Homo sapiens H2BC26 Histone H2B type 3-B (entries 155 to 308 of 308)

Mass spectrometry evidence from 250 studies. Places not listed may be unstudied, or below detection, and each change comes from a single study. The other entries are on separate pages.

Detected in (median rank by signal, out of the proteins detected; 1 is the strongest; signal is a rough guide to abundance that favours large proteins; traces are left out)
- embryo; no. 800 of 1200 (1 study)
- maternal-fetal contact region; no. 840 of 1200 (1 study)
- meninges; no. 1400 of 3100 (1 study)
- Caco-2 cells; no. 2100 of 7100 (2 studies, 1700 to 2500)
- U937 cells; no. 1800 of 4700 (2 studies, 1100 to 2400)
- kidney; no. 1700 of 3900 (1 study)
- bladder cancer cell lines; no. 1900 of 4900 (1 study)
- tear fluid; no. 1400 of 2400 (4 studies, 670 to 1800)
- Calu-3 cells (Homo sapiens with Severe acute respiratory syndrome coronavirus 2); no. 2400 of 7400 (1 study)
- SK-N-BE(2)-C cells; no. 2000 of 4700 (1 study)
- tumor; no. 2300 of 6200 (1 study)
- colon; no. 1900 of 4400 (3 studies, 63 to 2100)
- astrocytes (Homo sapiens with Human immunodeficiency virus 1 with Severe acute respiratory syndrome coronavirus 2); no. 2300 of 5600 (1 study)
- Purkinje cells; no. 1800 of 3400 (1 study)
- astrocytes (Homo sapiens with Severe acute respiratory syndrome coronavirus 2); no. 2300 of 5600 (1 study)
- HFFF2 cells (Homo sapiens with Human betaherpesvirus 5); no. 2600 of 6800 (1 study)
- T-ALL cells; no. 2700 of 7500 (1 study)
- neural stem cells; no. 3000 of 8400 (2 studies, 22 to 5900)
- CD34+ hematopoietic stem/progenitor cells; no. 2900 of 7000 (1 study)
- NB1 cells; no. 2800 of 6700 (1 study)
- monocyte-derived mature dendritic cells (Homo sapiens with Human alphaherpesvirus 1); no. 2200 of 3900 (1 study)
- LUHMES cells; no. 2500 of 4700 (2 studies, 1800 to 3100)
- H9 embryonic stem cells; no. 2400 of 4600 (1 study)
- prostate cancer cells; no. 3500 of 8400 (2 studies, 720 to 6400)
- pancreatic neuroendocrine neoplasm; no. 3300 of 7000 (1 study)
- mesenchymal stem cells; no. 3100 of 6300 (1 study)
- skin-derived mast cells; no. 2600 of 4100 (1 study)
- Huh7 cells; no. 3600 of 7200 (4 studies, 2 to 5500)
- SNU-C5 cells (Homo sapiens with Escherichia coli); no. 4100 of 9100 (1 study)
- pericytes (Homo sapiens with Human immunodeficiency virus 1 with Severe acute respiratory syndrome coronavirus 2); no. 3400 of 6500 (1 study)
- pericytes (Homo sapiens with Severe acute respiratory syndrome coronavirus 2); no. 3500 of 6500 (1 study)
- monocyte-derived mature dendritic cells (Homo sapiens with Human alphaherpesvirus 2); no. 2700 of 3800 (1 study)
- monocyte-derived mature dendritic cells; no. 2700 of 3800 (1 study)
- SNU-C5 cells; no. 3900 of 8000 (1 study)
- astrocytes; no. 3300 of 5600 (1 study)
- HFFF-TERT fibroblasts; no. 3400 of 5700 (1 study)
- Huh7 cells (Homo sapiens with SARS coronavirus); no. 3700 of 6500 (1 study)
- A549 cells (Homo sapiens with Human adenovirus C serotype 5); no. 3500 of 5600 (1 study)
- pericytes; no. 3800 of 6500 (1 study)
- 1BR3-hTERT cells; no. 4100 of 7400 (1 study)
- 293T cells; no. 4100 of 7600 (1 study)
- 293T cells (Homo sapiens with Severe acute respiratory syndrome coronavirus 2); no. 4200 of 7600 (1 study)
- memory T cells; no. 3600 of 5500 (1 study)
- HFFF-TERT fibroblasts (Homo sapiens with Vaccinia virus); no. 3800 of 5800 (1 study)
- THP-1 macrophages (Homo sapiens with Vaccinia virus); no. 4200 of 7200 (1 study)
- naive T cells; no. 3700 of 5400 (1 study)
- MCF7 and T47D cells; no. 4400 of 7400 (1 study)
- SK-N-BE(2) cells; no. 3900 of 5600 (1 study)
- BT-549 cells; no. 4800 of 7000 (1 study)
- Huh7 cells (Homo sapiens with Severe acute respiratory syndrome coronavirus 2); no. 5100 of 7600 (1 study)

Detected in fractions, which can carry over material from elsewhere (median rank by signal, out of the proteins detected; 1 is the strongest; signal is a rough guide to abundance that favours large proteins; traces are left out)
- HEK293 cells, Sarkosyl-soluble fraction; no. 3 of 3300 (1 study)
- NCCIT cells, membranes; no. 7 of 3400 (1 study)
- T cells, extracellular vesicles; no. 3 of 560 (1 study)
- BLaER1 cells, chromatin; no. 15 of 4800 (1 study)
- foreskin fibroblasts, nucleus; no. 17 of 4500 (1 study)
- coronary artery endothelial cells, nucleus; no. 9 of 1200 (1 study)
- Jurkat cells, extracellular vesicles; no. 12 of 1600 (1 study)
- U2OS cells, nucleus; no. 19 of 3100 (1 study)
- HEK293F cells, nucleus; no. 27 of 5100 (1 study)
- retina, extracellular vesicles; no. 27 of 1300 (1 study)
- BxPC-3 cells, extracellular vesicles; no. 54 of 3600 (2 studies, 23 to 86)
- bronchial epithelial cells, mucus; no. 61 of 4000 (1 study)
- nasal epithelial cells, mucus; no. 90 of 4000 (1 study)
- BxPC-3 cells, extracellular vesicles (Homo sapiens with Rattus norvegicus); no. 45 of 960 (1 study)
- brain white matter, myelin; no. 120 of 4600 (1 study)
- RPE-1 cells, cell-derived extracellular matrix; no. 83 of 1200 (1 study)
- dermis, guanidine-extractable matrix; no. 30 of 140 (1 study)
- spinal microtissues, culture medium; no. 100 of 830 (1 study)
- MCF7 cells, extracellular vesicles; no. 290 of 2600 (1 study)
- neutrophils, neutrophil extracellular traps; no. 190 of 640 (1 study)
- LAPC-4 cells, extracellular vesicles; no. 730 of 5600 (1 study)
- HEK293 cells, nucleoplasm; no. 610 of 3400 (1 study)
- iPSC-derived motor neurons, synaptosomes; no. 690 of 3300 (1 study)
- HCT116 cells, membranes; no. 870 of 3800 (1 study)
- plasma cells, cell surface; no. 860 of 3500 (1 study)

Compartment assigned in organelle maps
- chromatin; A549 cells

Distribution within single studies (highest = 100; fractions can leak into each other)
- HCC1143 cells 100, T47D cells 96, BT-20 cells 72, HCC1419 cells 69, down to MDA-MB-157 cells 53
- RPMI-7951 cells 100, A375 cells 55, SH-4 cells 52, SK-MEL-3 cells 38, down to G-361 cells 22
- Jurkat cells 100, HEK293T cells 87, CAL-33 cells 11, SK-N-AS cells 6
- HEK293T cells 100, HCT116 cells 66, U2OS cells 48, RPE1 cells 48
- astrocytes membranes 100, GIN8 cells membranes 12, GIN31 cells membranes 11, GIN28 cells membranes 11
- IGROV1 cells 100, A2780 cells 100, OVSAHO cells 88, ES-2 cells 85, down to CaOV3 cells 42
- fractions of neural stem cells: nucleus 100, whole 11, cytosol 6

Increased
- SARS-CoV-2 infection vs mock [primary human brain astrocytes cultured from healthy cortical tissue]: 2.1-fold (n=3)
- HIV-1 and SARS-CoV-2 co-infection vs mock [primary human brain astrocytes cultured from healthy cortical tissue]: 2.2-fold (n=3)
- ancestral SARS-CoV-2 (7 days) vs UV-inactivated ancestral virus [human Calu-3 lung adenocarcinoma cells]: 1.6-fold (n=3)
- ancestral SARS-CoV-2 (7 days) vs not infected [human Calu-3 lung adenocarcinoma cells]: 1.3-fold (n=3)
- development group (neonates and infants) vs children and adults [brain microvessels isolated from post-mortem human cortex]: 2.3-fold (n=10)
- polychromatophilic stage vs late basophilic stage [FACS-sorted erythroid cells from in vitro differentiation of human CD34+ hematopoietic stem and progenitor cells]: 2.1-fold (n=4)
- MG132 vs DMSO in complete medium [human HEK293T cells]: 1.5-fold (n=4)
- MLN4924 vs DMSO in complete medium [human HEK293T cells]: 1.6-fold (n=4)
- MERS-CoV infection (24 h) vs mock [human Huh7 hepatoma cells]: 2.1-fold (n=3)
- day 8 vs day 0 of neuronal differentiation [H9 human embryonic stem cells differentiating into induced neurons by NGN2 induction]: 1.6-fold (n=2)
- day 10 vs day 0 of neuronal differentiation [H9 human embryonic stem cells differentiating into induced neurons by NGN2 induction]: 1.4-fold (n=2)
- day 12 vs day 0 of neuronal differentiation [H9 human embryonic stem cells differentiating into induced neurons by NGN2 induction]: 1.5-fold (n=2)
- activation for 6 h vs unstimulated [human Jurkat T cells]: 1.6-fold (n=3)
- differentiation day 1 (24 h) vs proliferating myoblasts (day -1) [immortalized human KM155C25 skeletal muscle satellite cells]: 1.4-fold (n=3)
- WEHI-092 (6 h) vs DMSO [human MDA-MB-231 breast cancer cells]: 1.6-fold (n=5)
- formalin-fixed paraffin-embedded vs fresh frozen preservation [WHO grade I meningioma tumour tissue from patients]: 2.4-fold (n=8)
- differentiated vs undifferentiated, wild type [human SH-SY5Y neuroblastoma cells]: 2.4-fold (n=3)
- semantic dementia vs non-demented controls [laser-microdissected grey matter of temporal cortex from human post-mortem brain]: 1.9-fold (n=22)
- MVA infection (12 h) vs mock-infected (12 h) [PMA-differentiated human THP-1 macrophages]: 1.6-fold (n=2)
- MVA infection with cytosine arabinoside (12 h) vs mock-infected (12 h) [PMA-differentiated human THP-1 macrophages]: 1.5-fold (n=2)

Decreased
- 22Rv1 prostate cancer cells vs benign RWPE-1 cells, both in MEM [human 22Rv1 prostate cancer cells vs human RWPE-1 benign prostate epithelial cells]: 2.3-fold (n=3)
- adrenocortical tumour vs normal adrenal tissue [adrenal gland tissue from children]: 2.1-fold (n=32)
- EBV infection (2 days) vs uninfected [primary B cells isolated from human peripheral blood and cultured]: 1.4-fold (n=3)
- EBV infection (4 days) vs uninfected [primary B cells isolated from human peripheral blood and cultured]: 3.6-fold (n=3)
- EBV infection (7 days) vs uninfected [primary B cells isolated from human peripheral blood and cultured]: 3.6-fold (n=3)
- EBV infection (14 days) vs uninfected [primary B cells isolated from human peripheral blood and cultured]: 3.9-fold (n=3)
- EBV infection (28 days) vs uninfected [primary B cells isolated from human peripheral blood and cultured]: 3.5-fold (n=3)
- SARS-CoV-2 infection (24 h) vs mock [human Calu-3 cells]: 1.7-fold (n=3)
- 5 µM FRB44 vs untreated [patient-derived GNS166 glioma stem cells cultured as adherent neural stem cell cultures]: 2.2-fold (n=4)
- 5 µM FRB56 vs untreated [patient-derived GNS166 glioma stem cells cultured as adherent neural stem cell cultures]: 2-fold (n=4)
- gefitinib-resistant HCC827/GR vs parental HCC827 [human HCC827 lung adenocarcinoma cells]: 2.5-fold (n=3)
- indisulam (24 h) vs DMSO [human HCT116 cells]: 2.2-fold (n=6)
- Httex1 72Q vs Httex1 16Q [urea-soluble insoluble fraction of human HEK293 cells transfected with huntingtin exon 1 constructs]: 1.8-fold (n=3)
- replicative senescence vs proliferative [human IMR90 lung fibroblasts]: 1.7-fold (n=4)
- imatinib-resistant ImR vs parental K562, both drug-free [human K562 chronic myeloid leukemia cells and their imatinib-resistant derivative ImR]: 2.1-fold (n=4)
- LNCaP prostate cancer cells vs benign RWPE-1 cells, both in MEM [human LNCaP prostate cancer cells vs human RWPE-1 benign prostate epithelial cells]: 3.6-fold (n=3)
- LPS (100 ng/ml, 4 h) vs unstimulated [CD14+ monocytes purified from human peripheral blood and cultured 4 h in RPMI with 5% FCS]: quantified only in TRAPS unstimulated (n=5)
- ONECUT2 induction with doxycycline vs uninduced [human NCI-H510 small cell lung cancer cells with doxycycline-inducible ONECUT2]: 1.9-fold (n=4)
- 500 nM brequinar (7 days) vs DMSO [human PaTu-8902 pancreatic cancer cells]: 1.5-fold (n=3)
- 5 uM brequinar (7 days) vs DMSO [human PaTu-8902 pancreatic cancer cells]: 2-fold (n=3)
- PC3 prostate cancer cells vs benign RWPE-1 cells, both in MEM [human PC3 prostate cancer cells vs human RWPE-1 benign prostate epithelial cells]: 1.9-fold (n=3)
- palbociclib 6 days vs 2 days [human RPE1 cells arrested in G1 with palbociclib]: 1.4-fold (n=3)
- palbociclib alone (enlarged) vs palbociclib plus Torin1 for 6 days [human RPE1 cells arrested in G1 with palbociclib]: 2.6-fold (n=3)
- enlarged cells vs contact-inhibited cells, both in palbociclib for 6 days [human RPE1 cells arrested in G1 with palbociclib]: 2-fold (n=3)
- 2 days after wounding vs 1 day after wounding [full-thickness skin biopsies from leg wounds of healthy older adults]: 3.5-fold (n=14)
- 7 days after wounding vs 1 day after wounding [full-thickness skin biopsies from leg wounds of healthy older adults]: 3.5-fold (n=14)
- prostratin vs untreated [human U937 promonocytic cells]: 1.6-fold (n=3)
- DON plus prostratin vs untreated [human U937 promonocytic cells]: 1.5-fold (n=3)
- aging vs control [human WI-38 fibroblast cells]: 4.5-fold

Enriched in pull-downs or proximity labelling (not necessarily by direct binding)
- StcE E447D pull-down vs unenriched lysate [StcE E447D mucin pull-downs from human Capan-2 pancreatic cancer cell lysate vs human Capan-2 pancreatic cancer cell lysate]: 31-fold (n=3)
- nanoparticle set A enrichment vs no nanoparticles [human cerebrospinal fluid peptides in the flow-through of mixed-mode anion exchange glycopeptide enrichment]: 6.5-fold (n=2)
- HMGN5-GFP pull-down vs GFP alone [anti-GFP pull-downs from human Flp-In cells expressing GFP, induced with doxycycline]: 2.8-fold (n=3)
- LYN-miniTurbo pull-down vs GFP-miniTurbo, both DMSO [streptavidin pull-downs of miniTurbo proximity labelling in human Flp-In T-REx 293 cells]: 3.7-fold (n=3)
- RIPK2-miniTurbo pull-down vs GFP-miniTurbo, both DMSO [streptavidin pull-downs of miniTurbo proximity labelling in human Flp-In T-REx 293 cells]: 2.8-fold (n=3)
- GFP-TRIB2 pull-down vs GFP alone [anti-GFP pull-downs from human HEK293T cells transiently expressing GFP-fusion proteins]: 3.3-fold (n=3)
- 3xFLAG-DIDO1 pull-down vs empty vector [anti-FLAG pull-downs from human HEK293T cells transiently transfected with 3xFLAG constructs]: quantified only in DIDO1 (n=3)
- 3xFLAG-DIDO3 ΔSPOC pull-down vs empty vector [anti-FLAG pull-downs from human HEK293T cells transiently transfected with 3xFLAG constructs]: quantified only in DIDO3 ΔSPOC (n=3)
- VPS72 antibody IP vs GFP antibody IP [native mononucleosome chromatin immunoprecipitates from human HEK293T cells]: 11-fold (n=2)
- ERα-Flag BAR without doxycycline vs with doxycycline (ERα-Flag silenced) [anti-Flag BAR pull-downs from human MCF7-Tet-Off cells with inducible ERα-Flag]: 2.8-fold (n=3)
- His6-Max pull-down vs His6-GFP control pull-down [His6-tagged bait pull-downs on m-IMAC columns from human MCF-7 cell lysate]: 4.6-fold (n=3, technical repeats)

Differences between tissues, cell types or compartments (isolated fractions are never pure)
- nucleus vs cytosol, resting cells [Homo sapiens CD4+ T cells]: 5.7-fold higher (n=3)
- cultured fibroblasts vs cultured keratinocytes [Homo sapiens]: quantified only in keratinocytes (n=5)
- nuclear vs cytoplasmic fraction, mock-infected [Homo sapiens foreskin fibroblasts]: 550-fold higher (n=3)
- nuclear fraction vs cytoplasmic fraction [Homo sapiens HEK293F cells]: 110-fold higher (n=4)
- KURAMOCHI vs OVSAHO cells [Homo sapiens]: 1.9-fold lower (n=6)
- KURAMOCHI vs NIHOVCAR3 cells [Homo sapiens]: 1.7-fold lower (n=6)
- nucleus vs whole cell input [human neural stem cells]: 9.5-fold higher (n=4)
- nucleus vs cytosol [human neural stem cells]: 16-fold higher (n=4)
- SCC-25 cells vs HSC-6 cells [Homo sapiens]: 2.1-fold lower (n=3)
- subacromial bursa vs supraspinatus tendon [Homo sapiens]: 3-fold lower (n=7)

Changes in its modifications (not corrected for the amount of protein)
- K6 acetylation (Q8N257): MS-275 (3 µM, 24 h) vs untreated [human HAP1 cells]: 4.4-fold higher (n=3)